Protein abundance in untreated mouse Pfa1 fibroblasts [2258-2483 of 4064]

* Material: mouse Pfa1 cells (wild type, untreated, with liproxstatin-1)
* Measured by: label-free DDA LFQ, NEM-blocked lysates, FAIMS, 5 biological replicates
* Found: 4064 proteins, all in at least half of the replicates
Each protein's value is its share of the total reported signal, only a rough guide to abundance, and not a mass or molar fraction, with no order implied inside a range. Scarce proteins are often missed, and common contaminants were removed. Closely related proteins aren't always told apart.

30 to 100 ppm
gene	protein_name
Ado	2-aminoethanethiol dioxygenase
Afg3l2	Mitochondrial inner membrane m-AAA protease component AFG3L2
Ago2	Protein argonaute-2
Akr1e2	1,5-anhydro-D-fructose reductase
Aldh3a2	Aldehyde dehydrogenase family 3 member A2
Alg5	Dolichyl-phosphate beta-glucosyltransferase
Ankle2	Ankyrin repeat and LEM domain-containing protein 2
Arfgap1	ADP-ribosylation factor GTPase-activating protein 1
Ascc3	Activating signal cointegrator 1 complex subunit 3
Atp6v1d	V-type proton ATPase subunit D
Aurka	Aurora kinase A
Bcas2	Pre-mRNA-splicing factor SPF27
Cav1	Caveolin-1
Cbr1	Carbonyl reductase [NADPH] 1
Ccnt1	Cyclin-T1
Cenpv	Centromere protein V
Champ1	Chromosome alignment-maintaining phosphoprotein 1
Clptm1	Putative lipid scramblase CLPTM1
Cnot3	CCR4-NOT transcription complex subunit 3
Coasy	Bifunctional coenzyme A synthase
Comt	Catechol O-methyltransferase
Cpsf2	Cleavage and polyadenylation specificity factor subunit 2
Crnkl1	Crooked neck-like protein 1
Crtap	Cartilage-associated protein
Cstf3	Cleavage stimulation factor subunit 3
Ctnnbl1	Beta-catenin-like protein 1
Cyp20a1	Cytochrome P450 20A1
Dap	Death-associated protein 1
Dctpp1	dCTP pyrophosphatase 1
Ddx49	Probable ATP-dependent RNA helicase DDX49
Ddx50	ATP-dependent RNA helicase DDX50
Decr1	2,4-dienoyl-CoA reductase [(3E)-enoyl-CoA-producing], mitochondrial
Dhrs7	Dehydrogenase/reductase SDR family member 7
Dhx38	Pre-mRNA-splicing factor ATP-dependent RNA helicase PRP16
Dnajb4	DnaJ homolog subfamily B member 4
Dus3l	tRNA-dihydrouridine(47) synthase [NAD(P)(+)]-like
Eefsec	Selenocysteine-specific elongation factor
Ehd4	EH domain-containing protein 4
Eif2b3	Translation initiation factor eIF2B subunit gamma
Enah	Protein enabled homolog
Espl1	Separin
Etfdh	Electron transfer flavoprotein-ubiquinone oxidoreductase, mitochondrial
Exosc2	Exosome complex component RRP4
Exosc3	Exosome complex component RRP40
Exosc6	Exosome complex component MTR3
Faf1	FAS-associated factor 1
Fam114a2	Protein FAM114A2
Fhl3	Four and a half LIM domains protein 3
Flot2	Flotillin-2
Gcc2	GRIP and coiled-coil domain-containing protein 2
Gins4	DNA replication complex GINS protein SLD5
Gja1	Gap junction alpha-1 protein
Gmip	GEM-interacting protein
Gne	Bifunctional UDP-N-acetylglucosamine 2-epimerase/N-acetylmannosamine kinase
Golga2	Golgin subfamily A member 2
Golga3	Golgin subfamily A member 3
Gpc1	Glypican-1
Grwd1	Glutamate-rich WD repeat-containing protein 1
Gsk3a	Glycogen synthase kinase-3 alpha
Gtf3c4	General transcription factor 3C polypeptide 4
Hddc2	5'-deoxynucleotidase HDDC2
Hebp1	Heme-binding protein 1
Hibch	3-hydroxyisobutyryl-CoA hydrolase, mitochondrial
Hip1	Huntingtin-interacting protein 1
Hirip3	HIRA-interacting protein 3
Hnrnph3	Heterogeneous nuclear ribonucleoprotein H3
Hspbp1	Hsp70-binding protein 1
Hspg2	Basement membrane-specific heparan sulfate proteoglycan core protein
Htatsf1	17S U2 SnRNP complex component HTATSF1
Impact	Protein IMPACT
Ints3	Integrator complex subunit 3
Kcmf1	E3 ubiquitin-protein ligase KCMF1
Kif22	Kinesin-like protein KIF22
Kti12	Protein KTI12 homolog
Las1l	Ribosomal biogenesis protein LAS1L
Lemd3	Inner nuclear membrane protein Man1
Leo1	RNA polymerase-associated protein LEO1
Lin7c	Protein lin-7 homolog C
LRWD1	Leucine-rich repeat and WD repeat-containing protein 1
Lsm14b	Protein LSM14 homolog B
Maip1	m-AAA protease-interacting protein 1, mitochondrial
Map4k5	Mitogen-activated protein kinase kinase kinase kinase 5
Mapre2	Microtubule-associated protein RP/EB family member 2
Mettl13	eEF1A lysine and N-terminal methyltransferase
Mettl16	RNA N(6)-adenosine-methyltransferase METTL16
Micall2	MICAL-like protein 2
Mrpl11	Large ribosomal subunit protein uL11m
Mrpl2	Large ribosomal subunit protein uL2m
Mrpl24	Large ribosomal subunit protein uL24m
Mrpl46	Large ribosomal subunit protein mL46
Mrps34	Small ribosomal subunit protein mS34
Mtpap	Poly(A) RNA polymerase, mitochondrial
Ncbp2	Nuclear cap-binding protein subunit 2
Ndufa2	NADH dehydrogenase [ubiquinone] 1 alpha subcomplex subunit 2
Nfib	Nuclear factor 1 B-type
Nipsnap3b	Protein NipSnap homolog 3B
Nom1	Nucleolar MIF4G domain-containing protein 1
Nqo2	Ribosyldihydronicotinamide dehydrogenase [quinone]
Nsd2	Histone-lysine N-methyltransferase NSD2
Nup37	Nucleoporin Nup37
Pawr	PRKC apoptosis WT1 regulator protein
Pbk	Lymphokine-activated killer T-cell-originated protein kinase
Pcm1	Pericentriolar material 1 protein
Pcyt2	Ethanolamine-phosphate cytidylyltransferase
Pdcd10	Programmed cell death protein 10
Pde12	2',5'-phosphodiesterase 12
Plod1	Procollagen-lysine,2-oxoglutarate 5-dioxygenase 1
Poglut2	Protein O-glucosyltransferase 2
Pom121	Nuclear envelope pore membrane protein POM 121
Ppan	Suppressor of SWI4 1 homolog
Ppih	Peptidyl-prolyl cis-trans isomerase
Prkar2b	cAMP-dependent protein kinase type II-beta regulatory subunit
Psmf1	Proteasome inhibitor PI31 subunit
Rab5b	Ras-related protein Rab-5B
Ralb	Ras-related protein Ral-B
Rbm10	RNA-binding protein 10
Rock2	Rho-associated protein kinase 2
Rpp38	Ribonuclease P protein subunit p38
Rps19bp1	Active regulator of SIRT1
Rps6ka1	Ribosomal protein S6 kinase alpha-1
Sbno1	Protein strawberry notch homolog 1
Slc12a9	Solute carrier family 12 member 9
Snx27	Sorting nexin-27
Snx8	Sorting nexin-8
Suz12	Polycomb protein Suz12
Swi5	DNA repair protein SWI5 homolog
Syf2	Pre-mRNA-splicing factor SYF2
Syne2	Nesprin-2
Szrd1	SUZ RNA-binding domain-containing
Tagln	Transgelin
Tbk1	Serine/threonine-protein kinase TBK1
Thoc5	THO complex subunit 5 homolog
Tmed5	Transmembrane emp24 domain-containing protein 5
Tollip	Toll-interacting protein
Top2b	DNA topoisomerase 2-beta
Tox4/Tox3	TOX high mobility group box family member 4
Tp53bp1	TP53-binding protein 1
Trmt10c	tRNA methyltransferase 10 homolog C
Trrap	Transformation/transcription domain-associated protein
Tuba1b	Tubulin alpha-1B chain
Tubgcp3	Gamma-tubulin complex component 3
Twf2	Twinfilin-2
Uap1	UDP-N-acetylhexosamine pyrophosphorylase
Ube2h	Ubiquitin-conjugating enzyme E2 H
Ube2s	Ubiquitin-conjugating enzyme E2 S
Ube3a	Ubiquitin-protein ligase E3A
Urod	Uroporphyrinogen decarboxylase
Usp19	Ubiquitin carboxyl-terminal hydrolase 19
Usp36	Ubiquitin carboxyl-terminal hydrolase 36
Usp8	Ubiquitin carboxyl-terminal hydrolase 8
Vamp7	Vesicle-associated membrane protein 7
Vasp	Vasodilator-stimulated phosphoprotein
Vrk1	Serine/threonine-protein kinase VRK1
Vwa5a	von Willebrand factor A domain-containing protein 5A
Wdhd1	WD repeat and HMG-box DNA-binding protein 1
Wdr4	tRNA (guanine-N(7)-)-methyltransferase non-catalytic subunit WDR4

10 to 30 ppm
gene	name
Abcb7	Iron-sulfur clusters transporter ABCB7, mitochondrial
Abracl	Costars family protein ABRACL
Apip	Methylthioribulose-1-phosphate dehydratase
Arpin	Arpin
Arrb2	Beta-arrestin-2
Atrx	Transcriptional regulator ATRX
Bmp2k	BMP-2-inducible protein kinase
Brd4	Bromodomain-containing protein 4
Cactin	Splicing factor Cactin
Camk2d	Calcium/calmodulin-dependent protein kinase type II subunit delta
Cda	Cytidine deaminase
Chm	Rab proteins geranylgeranyltransferase component A 1
Cnot10	CCR4-NOT transcription complex subunit 10
Cybc1	Cytochrome b-245 chaperone 1
Dck	Deoxycytidine kinase
Ddx10	Probable ATP-dependent RNA helicase DDX10
Dhx8	ATP-dependent RNA helicase DHX8
Dip2b	Disco-interacting protein 2 homolog B
Dynll1	Dynein light chain 1, cytoplasmic
Emb	Embigin
Erc1	ELKS/Rab6-interacting/CAST family member 1
Ermp1	Endoplasmic reticulum metallopeptidase 1
Fhl2	Four and a half LIM domains protein 2
Gfer	FAD-linked sulfhydryl oxidase ALR
Hexim1	Protein HEXIM1
Ifi211	Interferon-activable protein 211
Igbp1	Immunoglobulin-binding protein 1
Ints8	Integrator complex subunit 8
Ipo8	Importin-8
Itga5	Integrin alpha-5
Kif20b	Kinesin-like protein KIF20B
Kifc5b	Kinesin-like protein
Ltv1	Protein LTV1 homolog
Mcmbp	Mini-chromosome maintenance complex-binding protein
Med1	Mediator of RNA polymerase II transcription subunit 1
Mettl2	tRNA N(3)-cytidine methyltransferase METTL2
Mfap1b/Mfap1a	Microfibrillar-associated protein 1B
Morc2a	ATPase MORC2A
Mphosph8	M-phase phosphoprotein 8
Mrpl22	Large ribosomal subunit protein uL22m
Mrpl58	Large ribosomal subunit protein mL62
Myd88	Myeloid differentiation primary response protein MyD88
Myo7a	Unconventional myosin-VIIa
Nbn	Nibrin
Ncaph2	Condensin-2 complex subunit H2
Ndufa6	NADH dehydrogenase [ubiquinone] 1 alpha subcomplex subunit 6
Nenf	Neudesin
Osgep	tRNA N6-adenosine threonylcarbamoyltransferase
Pecr	Peroxisomal trans-2-enoyl-CoA reductase
Plin2	Perilipin-2
Pmvk	Phosphomevalonate kinase
Polr2e	DNA-directed RNA polymerases I, II, and III subunit RPABC1
Ppat	Amidophosphoribosyltransferase
Pus10	tRNA pseudouridine synthase Pus10
Rbm19	Probable RNA-binding protein 19
Sap130	Histone deacetylase complex subunit SAP130
Selenof	Selenoprotein F
Selenoi	Ethanolaminephosphotransferase 1
Spout1	28S rRNA (uridine-N(3))-methyltransferase
Stag2	Cohesin subunit SA-2
Tmco1	Calcium load-activated calcium channel
Trim32	E3 ubiquitin-protein ligase TRIM32
Tsen15	tRNA-splicing endonuclease subunit Sen15
Tsen34	tRNA-splicing endonuclease subunit Sen34
Ubr5	E3 ubiquitin-protein ligase UBR5
Ubxn7	UBX domain-containing protein 7
Yrdc	Threonylcarbamoyl-AMP synthase
Ythdf1	YTH domain-containing family protein 1
Zc3h11a	Zinc finger CCCH domain-containing protein 11A
Zc3hav1	Zinc finger CCCH-type antiviral protein 1